# Zfp622 – Cytoplasmic 60S subunit biogenesis factor ZNF622 in Mus musculus

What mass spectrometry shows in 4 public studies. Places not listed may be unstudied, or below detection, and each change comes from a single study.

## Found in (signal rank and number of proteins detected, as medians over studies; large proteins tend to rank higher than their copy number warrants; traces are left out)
Hepa 1-6 cells | #1800 of 4500 (1 study)
fibroblasts | #2600 of 7900 (1 study)
posterior presomitic mesoderm | #2800 of 7400 (1 study)
anterior presomitic mesoderm | #2900 of 7500 (1 study)
somites | #2900 of 7500 (1 study)
AML12 cells | #2600 of 4100 (1 study)